**CELE_F45H10.3 (NADH dehydrogenase [ubiquinone] 1 alpha subcomplex subunit 7) in Caenorhabditis elegans [O02267]**

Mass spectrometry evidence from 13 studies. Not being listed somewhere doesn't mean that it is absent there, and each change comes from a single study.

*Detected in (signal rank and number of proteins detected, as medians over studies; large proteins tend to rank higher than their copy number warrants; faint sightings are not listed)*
* whole body — #410 of 5100 (3 studies, 340 to 520)
* whole organism — #500 of 3800 (3 studies, 360 to 510)
* intestine — #580 of 2100 (1 study)
* larva — #750 of 3300 (1 study)
* gonad — #670 of 2500 (1 study)
* dauer larva — #770 of 3100 (1 study)
* germline — #430 of 720 (1 study)
* adult worm — #720 of 2100 (1 study)
* young adult — #2500 of 5200 (2 studies, 2100 to 2800)

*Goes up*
* added Hsp17 vs no added chaperone — soluble fraction of lysate from non-synchronized hsp-17 deletion Caenorhabditis elegans heated at 37 °C — 2× (n=4)
* daf-2(e1370) vs wild type, both at day 15 of adulthood — whole adult C. elegans worms — 2.6× (n=4)

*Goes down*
* adult day 10 vs adult day 1 — single whole adult Caenorhabditis elegans worms — 1.6× (n=10)
* added Sip1 vs no added chaperone — insoluble fraction of lysate from non-synchronized hsp-17 deletion Caenorhabditis elegans heated at 37 °C — 3.2× (n=4)
* day 15 vs day 1 of adulthood, wild type — whole adult C. elegans worms — 2× (n=4)

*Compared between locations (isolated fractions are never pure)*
* gonad vs intestine, tissue pooled from five worms — Caenorhabditis elegans — 2.4× lower (n=4)